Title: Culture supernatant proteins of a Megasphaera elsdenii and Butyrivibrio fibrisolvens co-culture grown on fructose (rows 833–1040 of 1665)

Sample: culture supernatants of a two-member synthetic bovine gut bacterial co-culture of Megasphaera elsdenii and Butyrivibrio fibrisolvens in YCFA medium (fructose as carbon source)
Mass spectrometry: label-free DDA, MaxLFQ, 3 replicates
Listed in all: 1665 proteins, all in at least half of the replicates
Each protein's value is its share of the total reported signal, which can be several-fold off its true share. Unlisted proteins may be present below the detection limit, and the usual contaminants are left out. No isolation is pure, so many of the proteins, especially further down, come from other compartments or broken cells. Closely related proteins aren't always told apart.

{"id": "SHI50159.1", "name": "tRNA (guanine-N7-)-methyltransferase", "matched species": "Butyrivibrio fibrisolvens", "abundance (%)": 0.013}
{"id": "SHI17233.1", "name": "3-hydroxyacyl-[acyl-carrier-protein] dehydratase", "matched species": "Butyrivibrio fibrisolvens", "abundance (%)": 0.013}
{"id": "SHI03827.1", "name": "NDP-sugar epimerase, includes UDP-GlcNAc-inverting 4,6-dehydratase FlaA1 and capsular polysaccharide biosynthesis protein EpsC", "matched species": "Butyrivibrio fibrisolvens", "abundance (%)": 0.013}
{"id": "AVO74154.1", "name": "hydratase", "matched species": "Megasphaera elsdenii", "abundance (%)": 0.013}
{"id": "SHI29196.1", "name": "transcriptional regulator, BadM/Rrf2 family", "matched species": "Butyrivibrio fibrisolvens", "abundance (%)": 0.013}
{"id": "SHI25149.1", "name": "hypothetical protein SAMN02745229_02405", "matched species": "Butyrivibrio fibrisolvens", "abundance (%)": 0.013}
{"id": "SHJ11854.1", "name": "methyl-accepting chemotaxis protein", "matched species": "Butyrivibrio fibrisolvens", "abundance (%)": 0.013}
{"id": "SHH04490.1", "name": "2-phosphosulfolactate phosphatase", "matched species": "Butyrivibrio fibrisolvens", "abundance (%)": 0.013}
{"id": "SHI51755.1", "name": "cell division protease FtsH", "matched species": "Butyrivibrio fibrisolvens", "abundance (%)": 0.013}
{"id": "AVO75282.1", "name": "30S ribosomal protein S2", "matched species": "Megasphaera elsdenii", "abundance (%)": 0.013}
{"id": "SHI77737.1", "name": "acetolactate synthase, small subunit", "matched species": "Butyrivibrio fibrisolvens", "abundance (%)": 0.013}
{"id": "SHI17338.1", "name": "radical SAM additional 4Fe4S-binding SPASM domain-containing protein", "matched species": "Butyrivibrio fibrisolvens", "abundance (%)": 0.013}
{"id": "SHI46748.1", "name": "ATP-dependent Clp protease ATP-binding subunit ClpC", "matched species": "Butyrivibrio fibrisolvens", "abundance (%)": 0.013}
{"id": "SHI20707.1", "name": "cysteine desulfurase", "matched species": "Butyrivibrio fibrisolvens", "abundance (%)": 0.013}
{"id": "SHI73367.1", "name": "formate/nitrite transporter", "matched species": "Butyrivibrio fibrisolvens", "abundance (%)": 0.013}
{"id": "AVO74756.1", "name": "acetolactate synthase large subunit", "matched species": "Megasphaera elsdenii", "abundance (%)": 0.013}
{"id": "SHI15275.1", "name": "hypothetical protein SAMN02745229_01689", "matched species": "Butyrivibrio fibrisolvens", "abundance (%)": 0.013}
{"id": "SHH82445.1", "name": "diaminopimelate decarboxylase", "matched species": "Butyrivibrio fibrisolvens", "abundance (%)": 0.013}
{"id": "AVO74638.1", "name": "transcription antitermination factor NusB", "matched species": "Megasphaera elsdenii", "abundance (%)": 0.013}
{"id": "AVO73709.1", "name": "pyruvate carboxylase", "matched species": "Megasphaera elsdenii", "abundance (%)": 0.013}
{"id": "SHI25410.1", "name": "EDD domain protein, DegV family", "matched species": "Butyrivibrio fibrisolvens", "abundance (%)": 0.013}
{"id": "SHH47680.1", "name": "ribonuclease-3", "matched species": "Butyrivibrio fibrisolvens", "abundance (%)": 0.012}
{"id": "SHI24461.1", "name": "indolepyruvate ferredoxin oxidoreductase beta subunit", "matched species": "Butyrivibrio fibrisolvens", "abundance (%)": 0.012}
{"id": "SHH06029.1", "name": "L-lactate dehydrogenase", "matched species": "Butyrivibrio fibrisolvens", "abundance (%)": 0.012}
{"id": "SHI40209.1", "name": "SEC-C motif-containing protein", "matched species": "Butyrivibrio fibrisolvens", "abundance (%)": 0.012}
{"id": "SHI24404.1", "name": "prephenate dehydrogenase", "matched species": "Butyrivibrio fibrisolvens", "abundance (%)": 0.012}
{"id": "AVO74587.1", "name": "", "matched species": "Megasphaera elsdenii", "abundance (%)": 0.012}
{"id": "AVO75317.1", "name": "YicC family protein", "matched species": "Megasphaera elsdenii", "abundance (%)": 0.012}
{"id": "SHH83816.1", "name": "hypothetical protein SAMN02745229_00950", "matched species": "Butyrivibrio fibrisolvens", "abundance (%)": 0.012}
{"id": "SHI24366.1", "name": "DNA-binding transcriptional regulator, GntR family", "matched species": "Butyrivibrio fibrisolvens", "abundance (%)": 0.012}
{"id": "SHH48393.1", "name": "ribosome biogenesis GTPase A", "matched species": "Butyrivibrio fibrisolvens", "abundance (%)": 0.012}
{"id": "SHI13938.1", "name": "Uncharacterized protein YxjI", "matched species": "Butyrivibrio fibrisolvens", "abundance (%)": 0.012}
{"id": "AVO74320.1", "name": "nicotinate-nucleotide--dimethylbenzimidazole phosphoribosyltransferase", "matched species": "Megasphaera elsdenii", "abundance (%)": 0.012}
{"id": "SHI17585.1", "name": "tRNA threonylcarbamoyladenosine biosynthesis protein TsaE", "matched species": "Butyrivibrio fibrisolvens", "abundance (%)": 0.012}
{"id": "SHI40534.1", "name": "4-hydroxy-tetrahydrodipicolinate synthase", "matched species": "Butyrivibrio fibrisolvens", "abundance (%)": 0.012}
{"id": "SHH94768.1", "name": "prepilin-type N-terminal cleavage/methylation domain-containing protein", "matched species": "Butyrivibrio fibrisolvens", "abundance (%)": 0.012}
{"id": "SHI40397.1", "name": "cold shock protein (beta-ribbon, CspA family)", "matched species": "Butyrivibrio fibrisolvens", "abundance (%)": 0.012}
{"id": "SHI23179.1", "name": "hypothetical protein SAMN02745229_02251", "matched species": "Butyrivibrio fibrisolvens", "abundance (%)": 0.012}
{"id": "AVO73514.1", "name": "histidine triad nucleotide-binding protein", "matched species": "Megasphaera elsdenii", "abundance (%)": 0.012}
{"id": "AVO74648.1", "name": "4-hydroxy-tetrahydrodipicolinate reductase", "matched species": "Megasphaera elsdenii", "abundance (%)": 0.012}
{"id": "AVO75232.1", "name": "dihydroorotate dehydrogenase electron transfer subunit", "matched species": "Megasphaera elsdenii", "abundance (%)": 0.012}
{"id": "SHI25540.1", "name": "glycine hydroxymethyltransferase", "matched species": "Butyrivibrio fibrisolvens", "abundance (%)": 0.012}
{"id": "SHJ01108.1", "name": "hypothetical protein SAMN02745229_03969", "matched species": "Butyrivibrio fibrisolvens", "abundance (%)": 0.012}
{"id": "SHI98181.1", "name": "ATP-dependent Clp protease ATP-binding subunit ClpB", "matched species": "Butyrivibrio fibrisolvens", "abundance (%)": 0.012}
{"id": "WP_096239028.1", "name": "pyruvate:ferredoxin (flavodoxin) oxidoreductase", "matched species": "Anaerobutyricum hallii", "abundance (%)": 0.012}
{"id": "SHI02979.1", "name": "radical SAM additional 4Fe4S-binding SPASM domain-containing protein", "matched species": "Butyrivibrio fibrisolvens", "abundance (%)": 0.012}
{"id": "SHI90179.1", "name": "methionyl-tRNA formyltransferase", "matched species": "Butyrivibrio fibrisolvens", "abundance (%)": 0.012}
{"id": "SHI33166.1", "name": "RmlD substrate binding domain-containing protein", "matched species": "Butyrivibrio fibrisolvens", "abundance (%)": 0.012}
{"id": "SHI15336.1", "name": "chemotaxis protein CheC", "matched species": "Butyrivibrio fibrisolvens", "abundance (%)": 0.012}
{"id": "SHI24118.1", "name": "hypothetical protein SAMN02745229_02310", "matched species": "Butyrivibrio fibrisolvens", "abundance (%)": 0.012}
{"id": "SHH41145.1", "name": "manganese-dependent inorganic pyrophosphatase", "matched species": "Butyrivibrio fibrisolvens", "abundance (%)": 0.012}
{"id": "SHI43823.1", "name": "dihydroorotase", "matched species": "Butyrivibrio fibrisolvens", "abundance (%)": 0.012}
{"id": "SHI56021.1", "name": "DNA gyrase subunit A", "matched species": "Butyrivibrio fibrisolvens", "abundance (%)": 0.012}
{"id": "SHI46663.1", "name": "Uncharacterized conserved protein YgiM, contains N-terminal SH3 domain, DUF1202 family", "matched species": "Butyrivibrio fibrisolvens", "abundance (%)": 0.012}
{"id": "SHI85242.1", "name": "citrate synthase", "matched species": "Butyrivibrio fibrisolvens", "abundance (%)": 0.012}
{"id": "SHI23280.1", "name": "diguanylate cyclase (GGDEF) domain-containing protein", "matched species": "Butyrivibrio fibrisolvens", "abundance (%)": 0.012}
{"id": "SHI85400.1", "name": "Putative negative regulator of RcsB-dependent stress response", "matched species": "Butyrivibrio fibrisolvens", "abundance (%)": 0.012}
{"id": "SHI58092.1", "name": "diguanylate cyclase (GGDEF) domain-containing protein", "matched species": "Butyrivibrio fibrisolvens", "abundance (%)": 0.011}
{"id": "SHI56600.1", "name": "16S rRNA (guanine527-N7)-methyltransferase", "matched species": "Butyrivibrio fibrisolvens", "abundance (%)": 0.011}
{"id": "AVO73578.1", "name": "homocysteine S-methyltransferase", "matched species": "Megasphaera elsdenii", "abundance (%)": 0.011}
{"id": "SHI25552.1", "name": "hypothetical protein SAMN02745229_02464", "matched species": "Butyrivibrio fibrisolvens", "abundance (%)": 0.011}
{"id": "SHH41547.1", "name": "FHA domain-containing protein", "matched species": "Butyrivibrio fibrisolvens", "abundance (%)": 0.011}
{"id": "SHI23224.1", "name": "phosphoribosyl-ATP pyrophosphatase /phosphoribosyl-AMP cyclohydrolase", "matched species": "Butyrivibrio fibrisolvens", "abundance (%)": 0.011}
{"id": "AVO74871.1", "name": "sulfurtransferase-like selenium metabolism protein YedF", "matched species": "Megasphaera elsdenii", "abundance (%)": 0.011}
{"id": "SHI20021.1", "name": "branched-chain amino acid transport system ATP-binding protein", "matched species": "Butyrivibrio fibrisolvens", "abundance (%)": 0.011}
{"id": "AVO73568.1", "name": "ribosome maturation factor RimP", "matched species": "Megasphaera elsdenii", "abundance (%)": 0.011}
{"id": "SHI05075.1", "name": "NAD-dependent deacetylase", "matched species": "Butyrivibrio fibrisolvens", "abundance (%)": 0.011}
{"id": "SHI21850.1", "name": "Endo-1,4-beta-xylanase, GH35 family", "matched species": "Butyrivibrio fibrisolvens", "abundance (%)": 0.011}
{"id": "SHI62601.1", "name": "C_GCAxxG_C_C family probable redox protein", "matched species": "Butyrivibrio fibrisolvens", "abundance (%)": 0.011}
{"id": "AVO74127.1", "name": "crotonase", "matched species": "Megasphaera elsdenii", "abundance (%)": 0.011}
{"id": "SHI40031.1", "name": "molecular chaperone DnaJ", "matched species": "Butyrivibrio fibrisolvens", "abundance (%)": 0.011}
{"id": "SHI24000.1", "name": "DNA-binding response regulator, OmpR family, contains REC and winged-helix (wHTH) domain", "matched species": "Butyrivibrio fibrisolvens", "abundance (%)": 0.011}
{"id": "SHI04549.1", "name": "ribose 5-phosphate isomerase B", "matched species": "Butyrivibrio fibrisolvens", "abundance (%)": 0.011}
{"id": "SHI96814.1", "name": "chromosome partitioning protein", "matched species": "Butyrivibrio fibrisolvens", "abundance (%)": 0.011}
{"id": "AVO74512.1", "name": "triose-phosphate isomerase", "matched species": "Megasphaera elsdenii", "abundance (%)": 0.011}
{"id": "SHI15515.1", "name": "chemotaxis protein MotA", "matched species": "Butyrivibrio fibrisolvens", "abundance (%)": 0.011}
{"id": "SHI47229.1", "name": "hypothetical protein SAMN02745229_03148", "matched species": "Butyrivibrio fibrisolvens", "abundance (%)": 0.011}
{"id": "SHI84443.1", "name": "cytidylate kinase", "matched species": "Butyrivibrio fibrisolvens", "abundance (%)": 0.011}
{"id": "AVO73822.1", "name": "transcription elongation factor GreA", "matched species": "Megasphaera elsdenii", "abundance (%)": 0.011}
{"id": "SHI76335.1", "name": "Cytidylate kinase", "matched species": "Butyrivibrio fibrisolvens", "abundance (%)": 0.011}
{"id": "SHI48752.1", "name": "Protein of unknown function", "matched species": "Butyrivibrio fibrisolvens", "abundance (%)": 0.011}
{"id": "SHI12681.1", "name": "hypothetical protein SAMN02745229_01553", "matched species": "Butyrivibrio fibrisolvens", "abundance (%)": 0.011}
{"id": "AVO73621.1", "name": "alpha-hydroxy-acid oxidizing enzyme", "matched species": "Megasphaera elsdenii", "abundance (%)": 0.011}
{"id": "SHI03064.1", "name": "Glycosyl transferase family 2", "matched species": "Butyrivibrio fibrisolvens", "abundance (%)": 0.011}
{"id": "SHI23363.1", "name": "ribosome-associated protein", "matched species": "Butyrivibrio fibrisolvens", "abundance (%)": 0.011}
{"id": "AVO74799.1", "name": "hypothetical protein C6362_07570", "matched species": "Megasphaera elsdenii", "abundance (%)": 0.011}
{"id": "SHH47805.1", "name": "threonine dehydratase", "matched species": "Butyrivibrio fibrisolvens", "abundance (%)": 0.011}
{"id": "WP_021906453.1", "name": "acyl-CoA dehydrogenase", "matched species": "", "abundance (%)": 0.011}
{"id": "SHI20589.1", "name": "putative protease", "matched species": "Butyrivibrio fibrisolvens", "abundance (%)": 0.011}
{"id": "SHI20015.1", "name": "Cytidylate kinase", "matched species": "Butyrivibrio fibrisolvens", "abundance (%)": 0.011}
{"id": "SHH49143.1", "name": "methyl-accepting chemotaxis protein", "matched species": "Butyrivibrio fibrisolvens", "abundance (%)": 0.011}
{"id": "SHI99543.1", "name": "Capsular polysaccharide biosynthesis protein", "matched species": "Butyrivibrio fibrisolvens", "abundance (%)": 0.011}
{"id": "SHI59363.1", "name": "peptide chain release factor 3", "matched species": "Butyrivibrio fibrisolvens", "abundance (%)": 0.011}
{"id": "AVO75324.1", "name": "peptide deformylase", "matched species": "Megasphaera elsdenii", "abundance (%)": 0.011}
{"id": "SHI24140.1", "name": "GTP-binding protein Era", "matched species": "Butyrivibrio fibrisolvens", "abundance (%)": 0.011}
{"id": "AVO74125.1", "name": "desulfoferrodoxin", "matched species": "Megasphaera elsdenii", "abundance (%)": 0.011}
{"id": "SHH68784.1", "name": "pantoate--beta-alanine ligase", "matched species": "Butyrivibrio fibrisolvens", "abundance (%)": 0.011}
{"id": "AVO73779.1", "name": "3-deoxy-manno-octulosonate cytidylyltransferase", "matched species": "Megasphaera elsdenii", "abundance (%)": 0.011}
{"id": "SHI59052.1", "name": "ribosome-binding factor A", "matched species": "Butyrivibrio fibrisolvens", "abundance (%)": 0.011}
{"id": "SHH06230.1", "name": "peroxiredoxin Q/BCP", "matched species": "Butyrivibrio fibrisolvens", "abundance (%)": 0.011}
{"id": "SHI04368.1", "name": "UDP-N-acetylmuramate--alanine ligase", "matched species": "Butyrivibrio fibrisolvens", "abundance (%)": 0.011}
{"id": "SHI46784.1", "name": "hypothetical protein SAMN02745229_03136", "matched species": "Butyrivibrio fibrisolvens", "abundance (%)": 0.011}
{"id": "SHI91511.1", "name": "Putative TM nitroreductase", "matched species": "Butyrivibrio fibrisolvens", "abundance (%)": 0.011}
{"id": "SHH41069.1", "name": "iron (metal) dependent repressor, DtxR family", "matched species": "Butyrivibrio fibrisolvens", "abundance (%)": 0.011}
{"id": "SHH83031.1", "name": "aspartate carbamoyltransferase regulatory subunit", "matched species": "Butyrivibrio fibrisolvens", "abundance (%)": 0.011}
{"id": "SHH68513.1", "name": "fructokinase", "matched species": "Butyrivibrio fibrisolvens", "abundance (%)": 0.01}
{"id": "AVO73778.1", "name": "3-deoxy-8-phosphooctulonate synthase", "matched species": "Megasphaera elsdenii", "abundance (%)": 0.01}
{"id": "AVO74650.1", "name": "4-hydroxy-tetrahydrodipicolinate synthase", "matched species": "Megasphaera elsdenii", "abundance (%)": 0.01}
{"id": "SHI92127.1", "name": "molecular chaperone Hsp33", "matched species": "Butyrivibrio fibrisolvens", "abundance (%)": 0.01}
{"id": "SHI23085.1", "name": "Uncharacterized conserved protein YloU, alkaline shock protein (Asp23) family", "matched species": "Butyrivibrio fibrisolvens", "abundance (%)": 0.01}
{"id": "AVO74760.1", "name": "NADPH-dependent 7-cyano-7-deazaguanine reductase QueF", "matched species": "Megasphaera elsdenii", "abundance (%)": 0.01}
{"id": "SHH48091.1", "name": "hypothetical protein SAMN02745229_00543", "matched species": "Butyrivibrio fibrisolvens", "abundance (%)": 0.01}
{"id": "SHI47381.1", "name": "carbamoyl-phosphate synthase large subunit", "matched species": "Butyrivibrio fibrisolvens", "abundance (%)": 0.01}
{"id": "SHI29443.1", "name": "cell division protease FtsH", "matched species": "Butyrivibrio fibrisolvens", "abundance (%)": 0.01}
{"id": "SHH54329.1", "name": "16S rRNA (cytosine1402-N4)-methyltransferase", "matched species": "Butyrivibrio fibrisolvens", "abundance (%)": 0.01}
{"id": "SHH41887.1", "name": "orotate phosphoribosyltransferase", "matched species": "Butyrivibrio fibrisolvens", "abundance (%)": 0.01}
{"id": "AVO73697.1", "name": "hypothetical protein C6362_01300", "matched species": "Megasphaera elsdenii", "abundance (%)": 0.01}
{"id": "AVO75013.1", "name": "ribosome-associated translation inhibitor RaiA", "matched species": "Megasphaera elsdenii", "abundance (%)": 0.01}
{"id": "SHI26989.1", "name": "23S rRNA (cytosine1962-C5)-methyltransferase", "matched species": "Butyrivibrio fibrisolvens", "abundance (%)": 0.01}
{"id": "SHI15143.1", "name": "homoserine O-succinyltransferase", "matched species": "Butyrivibrio fibrisolvens", "abundance (%)": 0.01}
{"id": "SHI20865.1", "name": "DNA polymerase-3 subunit gamma/tau", "matched species": "Butyrivibrio fibrisolvens", "abundance (%)": 0.01}
{"id": "SHI27727.1", "name": "diguanylate cyclase (GGDEF) domain-containing protein", "matched species": "Butyrivibrio fibrisolvens", "abundance (%)": 0.01}
{"id": "WP_014016113.1", "name": "HAD family hydrolase", "matched species": "Megasphaera elsdenii", "abundance (%)": 0.01}
{"id": "SHI26057.1", "name": "CubicO group peptidase, beta-lactamase class C family", "matched species": "Butyrivibrio fibrisolvens", "abundance (%)": 0.01}
{"id": "SHI32494.1", "name": "Glycosyltransferase family 10 (fucosyltransferase) C-term", "matched species": "Butyrivibrio fibrisolvens", "abundance (%)": 0.01}
{"id": "SHI73170.1", "name": "CDP-glycerol glycerophosphotransferase", "matched species": "Butyrivibrio fibrisolvens", "abundance (%)": 0.0099}
{"id": "SHI98268.1", "name": "GTP-binding protein", "matched species": "Butyrivibrio fibrisolvens", "abundance (%)": 0.0099}
{"id": "SHH13842.1", "name": "cystathione beta-lyase", "matched species": "Butyrivibrio fibrisolvens", "abundance (%)": 0.0099}
{"id": "SHH66913.1", "name": "spermidine synthase", "matched species": "Butyrivibrio fibrisolvens", "abundance (%)": 0.0099}
{"id": "WP_096240271.1", "name": "phosphoribosylformylglycinamidine synthase", "matched species": "Anaerobutyricum hallii", "abundance (%)": 0.0098}
{"id": "SHH94686.1", "name": "hypothetical protein SAMN02745229_01284", "matched species": "Butyrivibrio fibrisolvens", "abundance (%)": 0.0098}
{"id": "AVO73832.1", "name": "bifunctional 3,4-dihydroxy-2-butanone-4-phosphate synthase/GTP cyclohydrolase II", "matched species": "Megasphaera elsdenii", "abundance (%)": 0.0098}
{"id": "SHH70451.1", "name": "L-ribulose-5-phosphate 4-epimerase", "matched species": "Butyrivibrio fibrisolvens", "abundance (%)": 0.0098}
{"id": "SHI23329.1", "name": "GTP-binding protein", "matched species": "Butyrivibrio fibrisolvens", "abundance (%)": 0.0098}
{"id": "SHI15689.1", "name": "DNA topoisomerase-1", "matched species": "Butyrivibrio fibrisolvens", "abundance (%)": 0.0097}
{"id": "SHI24423.1", "name": "PilZ domain-containing protein", "matched species": "Butyrivibrio fibrisolvens", "abundance (%)": 0.0097}
{"id": "SHI45658.1", "name": "TIGR01440 family protein", "matched species": "Butyrivibrio fibrisolvens", "abundance (%)": 0.0097}
{"id": "AVO73710.1", "name": "nitroreductase family protein", "matched species": "Megasphaera elsdenii", "abundance (%)": 0.0097}
{"id": "SHI20062.1", "name": "D-alanine-D-alanine ligase", "matched species": "Butyrivibrio fibrisolvens", "abundance (%)": 0.0097}
{"id": "SHH54367.1", "name": "MraZ protein", "matched species": "Butyrivibrio fibrisolvens", "abundance (%)": 0.0096}
{"id": "SHH54163.1", "name": "UDP-N-acetylmuramoylalanine--D-glutamate ligase", "matched species": "Butyrivibrio fibrisolvens", "abundance (%)": 0.0096}
{"id": "SHI93370.1", "name": "alpha-N-arabinofuranosidase", "matched species": "Butyrivibrio fibrisolvens", "abundance (%)": 0.0096}
{"id": "SHI28085.1", "name": "IMP cyclohydrolase", "matched species": "Butyrivibrio fibrisolvens", "abundance (%)": 0.0095}
{"id": "SHI15803.1", "name": "hypothetical protein SAMN02745229_01746", "matched species": "Butyrivibrio fibrisolvens", "abundance (%)": 0.0095}
{"id": "SHH58718.1", "name": "Muramoyltetrapeptide carboxypeptidase LdcA (peptidoglycan recycling)", "matched species": "Butyrivibrio fibrisolvens", "abundance (%)": 0.0095}
{"id": "AVO75507.1", "name": "type II secretion system protein", "matched species": "Megasphaera elsdenii", "abundance (%)": 0.0095}
{"id": "AVO74806.1", "name": "ATP-dependent Clp endopeptidase, proteolytic subunit ClpP", "matched species": "Megasphaera elsdenii", "abundance (%)": 0.0095}
{"id": "SHH13721.1", "name": "CxxC motif-containing protein", "matched species": "Butyrivibrio fibrisolvens", "abundance (%)": 0.0095}
{"id": "SHI25337.1", "name": "2-C-methyl-D-erythritol 2,4-cyclodiphosphate synthase", "matched species": "Butyrivibrio fibrisolvens", "abundance (%)": 0.0095}
{"id": "AVO73949.1", "name": "ribose-phosphate pyrophosphokinase", "matched species": "Megasphaera elsdenii", "abundance (%)": 0.0094}
{"id": "SHI12994.1", "name": "UDPglucose 6-dehydrogenase", "matched species": "Butyrivibrio fibrisolvens", "abundance (%)": 0.0094}
{"id": "SHI39334.1", "name": "ABC-2 type transport system ATP-binding protein", "matched species": "Butyrivibrio fibrisolvens", "abundance (%)": 0.0093}
{"id": "SHI26854.1", "name": "Acyl-CoA hydrolase", "matched species": "Butyrivibrio fibrisolvens", "abundance (%)": 0.0093}
{"id": "SHI32278.1", "name": "hypothetical protein SAMN02745229_02902", "matched species": "Butyrivibrio fibrisolvens", "abundance (%)": 0.0093}
{"id": "SHI95495.1", "name": "amidophosphoribosyltransferase", "matched species": "Butyrivibrio fibrisolvens", "abundance (%)": 0.0093}
{"id": "AVO74953.1", "name": "DUF3298 domain-containing protein", "matched species": "Megasphaera elsdenii", "abundance (%)": 0.0092}
{"id": "SHI99385.1", "name": "hypothetical protein SAMN02745229_03947", "matched species": "Butyrivibrio fibrisolvens", "abundance (%)": 0.0092}
{"id": "SHI80502.1", "name": "RND family efflux transporter, MFP subunit", "matched species": "Butyrivibrio fibrisolvens", "abundance (%)": 0.0092}
{"id": "SHI17771.1", "name": "diguanylate cyclase (GGDEF) domain-containing protein", "matched species": "Butyrivibrio fibrisolvens", "abundance (%)": 0.0091}
{"id": "AVO75039.1", "name": "molecular chaperone HtpG", "matched species": "Megasphaera elsdenii", "abundance (%)": 0.0091}
{"id": "SHJ06669.1", "name": "Helix-turn-helix domain-containing protein", "matched species": "Butyrivibrio fibrisolvens", "abundance (%)": 0.0091}
{"id": "SHJ04042.1", "name": "Right handed beta helix region", "matched species": "Butyrivibrio fibrisolvens", "abundance (%)": 0.009}
{"id": "SHI11147.1", "name": "hypothetical protein SAMN02745229_01469", "matched species": "Butyrivibrio fibrisolvens", "abundance (%)": 0.009}
{"id": "SHH89033.1", "name": "3-dehydroquinate synthase", "matched species": "Butyrivibrio fibrisolvens", "abundance (%)": 0.009}
{"id": "SHI15155.1", "name": "DNA ligase (NAD+)", "matched species": "Butyrivibrio fibrisolvens", "abundance (%)": 0.009}
{"id": "AVO75468.1", "name": "DUF541 domain-containing protein", "matched species": "Megasphaera elsdenii", "abundance (%)": 0.009}
{"id": "SHI76470.1", "name": "Predicted oxidoreductase of the aldo/keto reductase family", "matched species": "Butyrivibrio fibrisolvens", "abundance (%)": 0.009}
{"id": "SHI25876.1", "name": "SCP-2 sterol transfer family protein", "matched species": "Butyrivibrio fibrisolvens", "abundance (%)": 0.009}
{"id": "SHI15495.1", "name": "flagellar FliL protein", "matched species": "Butyrivibrio fibrisolvens", "abundance (%)": 0.009}
{"id": "SHI28078.1", "name": "phosphoribosylaminoimidazolecarboxamide formyltransferase / IMP cyclohydrolase", "matched species": "Butyrivibrio fibrisolvens", "abundance (%)": 0.009}
{"id": "SHI22002.1", "name": "EDD domain protein, DegV family", "matched species": "Butyrivibrio fibrisolvens", "abundance (%)": 0.0089}
{"id": "SHH48467.1", "name": "", "matched species": "Butyrivibrio fibrisolvens", "abundance (%)": 0.0089}
{"id": "SHI22971.1", "name": "Holliday junction DNA helicase subunit RuvB", "matched species": "Butyrivibrio fibrisolvens", "abundance (%)": 0.0089}
{"id": "SHI95571.1", "name": "hypothetical protein SAMN02745229_03891", "matched species": "Butyrivibrio fibrisolvens", "abundance (%)": 0.0088}
{"id": "SHH13067.1", "name": "conserved hypothetical protein, ribA/ribD-fused", "matched species": "Butyrivibrio fibrisolvens", "abundance (%)": 0.0088}
{"id": "SHI03535.1", "name": "Glycosyltransferase involved in cell wall bisynthesis", "matched species": "Butyrivibrio fibrisolvens", "abundance (%)": 0.0088}
{"id": "SHI80116.1", "name": "EDD domain protein, DegV family", "matched species": "Butyrivibrio fibrisolvens", "abundance (%)": 0.0088}
{"id": "SHI21986.1", "name": "Putative restriction endonuclease", "matched species": "Butyrivibrio fibrisolvens", "abundance (%)": 0.0088}
{"id": "SHI03499.1", "name": "HAD-superfamily phosphatase, subfamily IIIC/FkbH-like domain-containing protein", "matched species": "Butyrivibrio fibrisolvens", "abundance (%)": 0.0087}
{"id": "SHI26117.1", "name": "Signal transduction histidine kinase", "matched species": "Butyrivibrio fibrisolvens", "abundance (%)": 0.0087}
{"id": "SHI76280.1", "name": "beta-glucosidase", "matched species": "Butyrivibrio fibrisolvens", "abundance (%)": 0.0087}
{"id": "SHH42765.1", "name": "ACT domain-containing protein", "matched species": "Butyrivibrio fibrisolvens", "abundance (%)": 0.0087}
{"id": "AVO75199.1", "name": "hypothetical protein C6362_09745", "matched species": "Megasphaera elsdenii", "abundance (%)": 0.0086}
{"id": "SHI15886.1", "name": "basic membrane protein A", "matched species": "Butyrivibrio fibrisolvens", "abundance (%)": 0.0086}
{"id": "AVO75000.1", "name": "aspartate kinase", "matched species": "Megasphaera elsdenii", "abundance (%)": 0.0086}
{"id": "SHI58378.1", "name": "undecaprenyl diphosphate synthase", "matched species": "Butyrivibrio fibrisolvens", "abundance (%)": 0.0086}
{"id": "SHH67167.1", "name": "methyl-accepting chemotaxis protein", "matched species": "Butyrivibrio fibrisolvens", "abundance (%)": 0.0086}
{"id": "SHI11573.1", "name": "dipeptidase D", "matched species": "Butyrivibrio fibrisolvens", "abundance (%)": 0.0085}
{"id": "SHI11286.1", "name": "hypothetical protein SAMN02745229_01479", "matched species": "Butyrivibrio fibrisolvens", "abundance (%)": 0.0085}
{"id": "SHH47553.1", "name": "large subunit ribosomal protein L32", "matched species": "Butyrivibrio fibrisolvens", "abundance (%)": 0.0085}
{"id": "SHI18616.1", "name": "dihydroneopterin aldolase / 2-amino-4-hydroxy-6-hydroxymethyldihydropteridine diphosphokinase", "matched species": "Butyrivibrio fibrisolvens", "abundance (%)": 0.0085}
{"id": "AVO74595.1", "name": "homoserine kinase", "matched species": "Megasphaera elsdenii", "abundance (%)": 0.0084}
{"id": "SHI04653.1", "name": "replicative DNA helicase", "matched species": "Butyrivibrio fibrisolvens", "abundance (%)": 0.0084}
{"id": "AVO74049.1", "name": "hypothetical protein C6362_03290", "matched species": "Megasphaera elsdenii", "abundance (%)": 0.0084}
{"id": "SHI03337.1", "name": "N-acetylneuraminate synthase", "matched species": "Butyrivibrio fibrisolvens", "abundance (%)": 0.0084}
{"id": "SHJ06799.1", "name": "hypothetical protein SAMN02745229_04052", "matched species": "Butyrivibrio fibrisolvens", "abundance (%)": 0.0084}
{"id": "SHI20526.1", "name": "cell division transport system ATP-binding protein", "matched species": "Butyrivibrio fibrisolvens", "abundance (%)": 0.0083}
{"id": "SHI94927.1", "name": "uncharacterized protein SAMN02745229_03881", "matched species": "Butyrivibrio fibrisolvens", "abundance (%)": 0.0083}
{"id": "SHI43537.1", "name": "starch phosphorylase", "matched species": "Butyrivibrio fibrisolvens", "abundance (%)": 0.0083}
{"id": "SHH47309.1", "name": "spermidine/putrescine transport system ATP-binding protein", "matched species": "Butyrivibrio fibrisolvens", "abundance (%)": 0.0083}
{"id": "SHI18868.1", "name": "GAF domain-containing protein", "matched species": "Butyrivibrio fibrisolvens", "abundance (%)": 0.0083}
{"id": "SHI20832.1", "name": "aldose 1-epimerase", "matched species": "Butyrivibrio fibrisolvens", "abundance (%)": 0.0083}
{"id": "SHI28908.1", "name": "hypothetical protein SAMN02745229_02806", "matched species": "Butyrivibrio fibrisolvens", "abundance (%)": 0.0082}
{"id": "SHI47077.1", "name": "arabinogalactan oligomer / maltooligosaccharide transport system permease protein", "matched species": "Butyrivibrio fibrisolvens", "abundance (%)": 0.0082}
{"id": "SHH48429.1", "name": "signal peptidase I", "matched species": "Butyrivibrio fibrisolvens", "abundance (%)": 0.0082}
{"id": "SHI49544.1", "name": "acetyl-CoA carboxylase carboxyl transferase subunit beta", "matched species": "Butyrivibrio fibrisolvens", "abundance (%)": 0.0082}
{"id": "AVO75408.1", "name": "NAD(P)-dependent oxidoreductase", "matched species": "Megasphaera elsdenii", "abundance (%)": 0.0082}
{"id": "SHI92655.1", "name": "transcriptional regulator, TetR family", "matched species": "Butyrivibrio fibrisolvens", "abundance (%)": 0.0082}